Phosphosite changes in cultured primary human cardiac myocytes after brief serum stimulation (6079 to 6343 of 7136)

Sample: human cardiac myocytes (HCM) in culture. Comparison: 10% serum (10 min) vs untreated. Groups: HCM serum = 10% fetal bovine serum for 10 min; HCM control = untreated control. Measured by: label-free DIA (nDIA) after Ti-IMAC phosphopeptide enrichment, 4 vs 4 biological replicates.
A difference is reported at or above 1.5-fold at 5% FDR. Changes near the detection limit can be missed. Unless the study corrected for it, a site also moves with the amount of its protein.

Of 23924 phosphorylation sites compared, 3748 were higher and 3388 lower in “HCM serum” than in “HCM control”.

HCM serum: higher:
gene_name	site	accession	factor	replicates_agreeing	q
ERRFI1	S302	Q9UJM3	1.9×	4/4	0.009
TAF3	S667	Q5VWG9	1.9×	4/4	0.03
TBC1D4	T642	O60343	1.9×	4/4	0.04
FILIP1L	S921	Q4L180	1.9×	4/4	7e-05
FRMD4A	S374	Q9P2Q2	1.9×	4/4	0.002
PROSER2	S212	Q86WR7	1.9×	4/4	0.002
FOXO3	S425	O43524	1.9×	4/4	2e-05
THRAP3	S253	Q9Y2W1	1.9×	4/4	6e-05
THRAP3	S248	Q9Y2W1	1.9×	4/4	6e-05
FOXC2	S288	Q99958	1.9×	4/4	0.0003
FARP1	S1042	Q9Y4F1	1.9×	4/4	0.02
BCAR3	S290	O75815	1.9×	4/4	0.006
CEP170	T914	Q5SW79	1.9×	4/4	0.03
LIMA1	S741	Q9UHB6	1.9×	4/4	0.01
EIF4B	S406	P23588	1.9×	4/4	0.002
EIF4B	S409	P23588	1.9×	4/4	0.002
SON	S1076	P18583	1.9×	4/4	0.0002
ZFYVE16	S637	Q7Z3T8	1.9×	4/4	0.02
ZNF148	S412	Q9UQR1	1.9×	4/4	6e-05
ARHGEF17	S527	Q96PE2	1.9×	4/4	6e-05
ATRIP	S239	Q8WXE1	1.9×	4/4	0.01
URI1	S372	O94763	1.9×	4/4	1e-05
RABEP1	S407	Q15276	1.9×	4/4	0.004
SCRIB	S875	Q14160	1.9×	4/4	0.008
GJA1	S251	P17302	1.9×	4/4	0.002
USF2	S155	Q15853	1.9×	4/4	0.0001
ADD3	T59	Q9UEY8	1.9×	4/4	0.002
RRAS	S201	P10301	1.9×	4/4	0.03
MAP7D1	S496	Q3KQU3	1.9×	4/4	0.05
RAPH1	S853	Q70E73	1.9×	4/4	0.007
FTSJ3	S584	Q8IY81	1.9×	4/4	0.0001
SEPHS2	S33	Q99611	1.9×	4/4	0.03
ERBIN	S1133	Q96RT1	1.9×	4/4	0.01
FYCO1	S580	Q9BQS8	1.9×	4/4	0.004
PRUNE2	S699	Q8WUY3	1.9×	4/4	6e-05
FAT1	S4272	Q14517	1.9×	4/4	0.005
PRRC2A	S2113	P48634	1.8×	4/4	0.01
NUDCD3	S146	Q8IVD9	1.8×	4/4	0.003
DDI2	S106	Q5TDH0	1.8×	4/4	0.0001
SLC38A7	S28	Q9NVC3	1.8×	4/4	0.01
DENND4C	S1325	Q5VZ89	1.8×	4/4	6e-05
ARID2	S1391	Q68CP9	1.8×	4/4	0.03
GOLGA3	S140	Q08378	1.8×	4/4	0.004
PPP1R18	S195	Q6NYC8	1.8×	4/4	0.003
TRIM33	S644	Q9UPN9	1.8×	4/4	0.0004
BCL9L	S1454	Q86UU0	1.8×	4/4	0.005
CREB3L2	S191	Q70SY1	1.8×	4/4	0.02
PLCL2	S1113	Q9UPR0	1.8×	4/4	0.03
VPS37A	S12	Q8NEZ2	1.8×	4/4	0.009
NES	S459	P48681	1.8×	4/4	0.04
ICE2	S17	Q659A1	1.8×	4/4	0.02
FAM83G	S634	A6ND36	1.8×	4/4	0.005
DEPDC5	S582	O75140	1.8×	4/4	0.001
NUP35	T48	Q8NFH5	1.8×	4/4	0.003
NFIB	S364	O00712	1.8×	4/4	0.0002
SCYL2	S677	Q6P3W7	1.8×	4/4	0.006
CENPO	S35	Q9BU64	1.8×	4/4	0.0007
VPS50	S15	Q96JG6	1.8×	4/4	5e-05
PTPN14	S642	Q15678	1.8×	4/4	0.0001
PSD3	S770	Q9NYI0	1.8×	4/4	0.0001
MDC1	S1775	Q14676	1.8×	4/4	6e-05
BASP1	S205	P80723	1.8×	4/4	0.01
NHSL3	S979	Q9P206	1.8×	4/4	0.02
SH3BP4	S131	Q9P0V3	1.8×	4/4	0.02
RANBP10	S369	Q6VN20	1.8×	4/4	0.0003
EGFR	T693	P00533	1.8×	4/4	3e-05
FOXK2	S398	Q01167	1.8×	4/4	7e-05
PPP1R13L	S113	Q8WUF5	1.8×	4/4	0.003
RASA3	S207	Q14644	1.8×	4/4	0.003
RUNX1T1	S41	Q06455	1.8×	4/4	0.03
ARHGAP21	S1713	Q5T5U3	1.8×	4/4	0.005
UBE2O	S399	Q9C0C9	1.8×	4/4	0.002
MKNK2	S452	Q9HBH9	1.8×	4/4	0.003
PLEKHA6	S842	Q9Y2H5	1.8×	4/4	0.0001
SPATS2L	S135	Q9NUQ6	1.8×	4/4	0.004
SEC16A	S2083	O15027	1.8×	4/4	2e-05
SCAF4	S656	O95104	1.8×	4/4	0.0001
R3HDM1	S362	Q15032	1.8×	4/4	0.003
BCL9L	T957	Q86UU0	1.8×	4/4	0.01
SCRIB	S493	Q14160	1.8×	4/4	0.009
ARHGEF40	S1474	Q8TER5	1.8×	4/4	2e-05
GCC2	S1490	Q8IWJ2	1.8×	4/4	0.001
INPPL1	S1003	O15357	1.8×	4/4	0.002
GAB2	S480	Q9UQC2	1.8×	4/4	0.0005
TJAP1	T422	Q5JTD0	1.8×	4/4	9e-05
SLC2A3	S485	P11169	1.8×	4/4	0.003
ZFP36	S186	P26651	1.8×	4/4	5e-05
XPO1	S391	O14980	1.8×	4/4	0.02
AHNAK	S511	Q09666	1.8×	4/4	4e-05
PCBP1	S246	Q15365	1.8×	4/4	0.0003
SHANK3	S558	Q9BYB0	1.8×	4/4	0.04
ATL1	S10	Q8WXF7	1.8×	4/4	0.0003
FILIP1L	S1041	Q4L180	1.8×	4/4	0.001
FMNL3	T95	Q8IVF7	1.8×	4/4	0.002
LARP4B	S568	Q92615	1.8×	4/4	9e-05
LMNB1	S23	P20700	1.8×	4/4	6e-05
NIBAN1	S582	Q9BZQ8	1.8×	4/4	0.0001
ARHGEF12	S1327	Q9NZN5	1.8×	4/4	0.002
SEC16A	T593	O15027	1.8×	4/4	0.03
PTPRA	Y798	P18433	1.8×	4/4	0.02
AHNAK	T4564	Q09666	1.8×	4/4	0.003
MLF1	S34	P58340	1.8×	4/4	0.0002
DOCK5	S1834	Q9H7D0	1.8×	4/4	2e-05
LPIN1	S438	Q14693	1.8×	4/4	0.01
MYCBP2	S3505	O75592	1.8×	4/4	4e-05
CHMP5	S98	Q9NZZ3	1.8×	4/4	0.0002
PRPF6	S143	O94906	1.8×	4/4	0.02
PDCD5	S51	O14737	1.8×	4/4	0.04
FAM171A1	S422	Q5VUB5	1.8×	4/4	0.002
CDKL5	S377	O76039	1.8×	4/4	0.01
ZMYM2	S838	Q9UBW7	1.8×	4/4	0.008
JUN	S243	P05412	1.8×	4/4	0.01
USP45	S450	Q70EL2	1.8×	4/4	0.02
ZMYND8	S425	Q9ULU4	1.8×	4/4	0.003
MAPKAPK2	S9	P49137	1.8×	4/4	2e-05
FRMD6	S542	Q96NE9	1.8×	4/4	0.0001
PRKD3	T535	O94806	1.8×	4/4	4e-05
RAI14	T297	Q9P0K7	1.8×	4/4	0.0001
TNS1	S570	Q9HBL0	1.8×	4/4	0.0007
BNIP3L	S65	O60238	1.8×	4/4	0.0003
BMAL1	S42	O00327	1.8×	4/4	0.01
ERF	S531	P50548	1.8×	4/4	0.0005
BOD1L1	S1077	Q8NFC6	1.8×	4/4	0.004
MRTFB	S66	Q9ULH7	1.8×	4/4	2e-05
VIM	S29	P08670	1.8×	4/4	0.005
PAK1	S204	Q13153	1.8×	4/4	4e-05
PTPN1	S352	P18031	1.8×	4/4	0.0002
GORASP2	T222	Q9H8Y8	1.8×	4/4	9e-05
PABIR1	S62	Q96E09	1.8×	4/4	0.003
ZDHHC5	S704	Q9C0B5	1.8×	4/4	0.001
MAP1B	T527	P46821	1.8×	4/4	4e-05
PFKFB2	S466	O60825	1.8×	4/4	7e-05
MYO9B	S1405	Q13459	1.8×	4/4	6e-05

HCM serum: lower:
gene	residue	protein_id	factor	replicates_agreeing	q
SPAG9	S594	O60271	1.7×	4/4	0.003
AHNAK	S379	Q09666	1.7×	4/4	0.001
ARHGAP31	S346	Q2M1Z3	1.7×	4/4	0.0006
AKR1B1	Y210	P15121	1.7×	4/4	0.04
RNF19A	S518	Q9NV58	1.7×	4/4	0.02
ABI1	S216	Q8IZP0	1.7×	4/4	0.0005
CD2AP	S458	Q9Y5K6	1.7×	4/4	0.0007
TAGLN2	T180	P37802	1.7×	4/4	0.008
PRPSAP1	S215	Q14558	1.7×	4/4	0.0003
SUPT6H	T1539	Q7KZ85	1.7×	4/4	0.004
AHNAK	T651	Q09666	1.7×	4/4	0.02
UNK	S385	Q9C0B0	1.7×	4/4	0.004
SPEG	S853	Q15772	1.7×	4/4	0.005
TNKS1BP1	S1652	Q9C0C2	1.6×	4/4	0.0006
RPS6KA3	S369	P51812	1.6×	4/4	0.001
CPEB2	S92	Q7Z5Q1	1.6×	4/4	7e-05
RAPGEF1	S314	Q13905	1.6×	4/4	0.002
EPS8L2	S463	Q9H6S3	1.6×	4/4	0.009
FAM117A	S207	Q9C073	1.6×	4/4	0.03
FLNA	S2343	P21333	1.6×	4/4	0.04
RPS6KA4	S347	O75676	1.6×	4/4	0.001
XXYLT1	S88	Q8NBI6	1.6×	4/4	0.03
ORC1	S199	Q13415	1.6×	4/4	0.04
TLN1	S604	Q9Y490	1.6×	4/4	0.05
RABL6	S492	Q3YEC7	1.6×	4/4	0.04
LPP	S151	Q93052	1.6×	4/4	0.0007
NHSL2	T686	Q5HYW2	1.6×	4/4	0.006
DOCK7	T1385	Q96N67	1.6×	4/4	0.03
BCAR3	S370	O75815	1.6×	4/4	0.009
NCOA1	S22	Q15788	1.6×	4/4	0.05
MSANTD2	S48	Q6P1R3	1.6×	4/4	0.0007
AHNAK	S5293	Q09666	1.6×	4/4	0.002
SNX18	S196	Q96RF0	1.6×	4/4	0.01
OTUD5	S452	Q96G74	1.6×	4/4	0.001
MARCKS	T150	P29966	1.6×	4/4	0.001
MAST2	S1381	Q6P0Q8	1.6×	4/4	0.0003
IRF2BPL	S639	Q9H1B7	1.6×	4/4	0.01
FMNL2	S679	Q96PY5	1.6×	4/4	0.003
EIF5B	T286	O60841	1.6×	4/4	0.04
AHNAK	S2454	Q09666	1.6×	4/4	0.02
FOXC1	S320	Q12948	1.6×	4/4	0.001
SIPA1L1	S1568	O43166	1.6×	4/4	0.0006
CEP170	T644	Q5SW79	1.6×	4/4	0.02
FRMD6	S544	Q96NE9	1.6×	4/4	0.0008
PTPN23	S1484	Q9H3S7	1.6×	4/4	0.03
ITPRID2	S737	P28290	1.6×	4/4	0.02
KIAA1614	S1107	Q5VZ46	1.6×	4/4	0.005
COPB1	S933	P53618	1.6×	4/4	0.03
LUZP1	S422	Q86V48	1.6×	4/4	0.01
VIM	S56	P08670	1.6×	4/4	0.0002
CAMK2B	S280	Q13554	1.6×	4/4	0.004
JPT2	S97	Q9H910	1.6×	4/4	0.0008
MAP7D1	S286	Q3KQU3	1.6×	4/4	0.001
GOLGA2	S981	Q08379	1.6×	4/4	0.03
JMY	S115	Q8N9B5	1.6×	4/4	0.007
ARHGAP21	T234	Q5T5U3	1.6×	4/4	0.003
MBOAT7	S285	Q96N66	1.6×	4/4	0.01
MAP3K4	S431	Q9Y6R4	1.6×	4/4	0.01
EIF4B	S312	P23588	1.6×	4/4	0.05
KIAA0319L	S978	Q8IZA0	1.6×	4/4	0.03
CALD1	S493	Q05682	1.6×	4/4	0.03
RC3H2	S982	Q9HBD1	1.6×	4/4	0.008
ANXA5	T196	P08758	1.6×	4/4	0.02
AHNAK	S5851	Q09666	1.6×	4/4	0.009
FLNC	S2598	Q14315	1.6×	4/4	0.002
TLN1	S677	Q9Y490	1.6×	4/4	0.03
NCAM2	S765	O15394	1.6×	4/4	0.05
DPYSL3	T514	Q14195	1.6×	4/4	0.007
DPYSL3	S518	Q14195	1.6×	4/4	0.007
BAG3	S386	O95817	1.6×	4/4	0.002
ARHGAP6	S777	O43182	1.6×	4/4	0.007
GRB10	S428	Q13322	1.6×	4/4	0.001
MAP7D1	S34	Q3KQU3	1.6×	4/4	0.0008
MAP4K4	S830	O95819	1.6×	4/4	0.01
GRB10	S104	Q13322	1.6×	4/4	0.0001
ARHGAP24	S415	Q8N264	1.6×	4/4	0.02
NES	T338	P48681	1.6×	4/4	0.002
JPT1	S31	Q9UK76	1.6×	4/4	0.02
BOK	S8	Q9UMX3	1.6×	4/4	0.0005
SLX4	S1469	Q8IY92	1.6×	4/4	0.002
TPD52L2	S145	O43399	1.6×	4/4	0.006
NR3C1	S508	P04150	1.6×	4/4	0.03
BLVRA	S237	P53004	1.6×	4/4	0.02
AFDN	S216	P55196	1.6×	4/4	8e-05
PSME2	S10	Q9UL46	1.6×	4/4	0.04
CDC42BPA	S1635	Q5VT25	1.6×	4/4	0.007
GIT2	S500	Q14161	1.6×	4/4	0.05
CFL2	T6	Q9Y281	1.6×	4/4	0.03
TPX2	S738	Q9ULW0	1.6×	4/4	0.02
VAMP5	S41	O95183	1.6×	4/4	0.0002
RIPOR1	S401	Q6ZS17	1.6×	4/4	0.01
FGD1	S816	P98174	1.6×	4/4	0.02
SKI	S383	P12755	1.6×	4/4	0.005
CLASP1	S1091	Q7Z460	1.6×	4/4	0.0001
IFNAR2	S384	P48551	1.6×	4/4	0.02
RTF2	S207	Q9BY42	1.6×	4/4	0.04
PDLIM5	T208	Q96HC4	1.6×	4/4	0.004
PCM1	S372	Q15154	1.6×	4/4	0.004
SIK3	T221	Q9Y2K2	1.6×	4/4	0.002
AGFG1	S167	P52594	1.6×	4/4	0.0002
BTF3	S158	P20290	1.6×	4/4	0.008
TMEM201	S466	Q5SNT2	1.6×	4/4	0.02
CRYBG3	T2902	Q68DQ2	1.6×	4/4	0.006
ITPRID2	S270	P28290	1.6×	4/4	0.0006
FRMD5	S375	Q7Z6J6	1.6×	4/4	0.0006
STAMBPL1	S242	Q96FJ0	1.6×	4/4	0.0003
ABI1	Y213	Q8IZP0	1.6×	4/4	0.03
GZF1	S265	Q9H116	1.6×	4/4	0.03
ARHGEF18	S1264	Q6ZSZ5	1.6×	4/4	0.02
ZDHHC18	S19	Q9NUE0	1.6×	4/4	6e-05
HUWE1	S3122	Q7Z6Z7	1.6×	4/4	0.04
GJA1	T275	P17302	1.6×	4/4	0.005
SUN2	S38	Q9UH99	1.6×	4/4	0.001
IRF2BPL	T524	Q9H1B7	1.6×	4/4	0.01
ARHGAP42	Y376	A6NI28	1.6×	4/4	0.0006
ARHGAP21	S459	Q5T5U3	1.6×	4/4	0.0003
THSD1	S791	Q9NS62	1.6×	4/4	0.03
PCDH7	S974	O60245	1.6×	4/4	0.05
CEP170	S1225	Q5SW79	1.6×	4/4	0.03
CNOT3	S507	O75175	1.6×	4/4	0.001
FAM13A	S859	O94988	1.6×	4/4	0.0004
RLIM	S228	Q9NVW2	1.6×	4/4	0.01
CPNE3	S14	O75131	1.6×	4/4	0.01
AHNAK	S4425	Q09666	1.6×	4/4	0.03
RRBP1	S159	Q9P2E9	1.6×	4/4	0.03
CCDC88A	S1717	Q3V6T2	1.6×	4/4	0.0002
C2CD2	S441	Q9Y426	1.6×	4/4	0.008
TRIO	S1258	O75962	1.6×	4/4	0.01
ZNF609	S358	O15014	1.6×	4/4	0.03
AHNAK	S1010	Q09666	1.6×	4/4	0.003
VIM	S412	P08670	1.6×	4/4	8e-05
PCIF1	S144	Q9H4Z3	1.6×	4/4	0.0007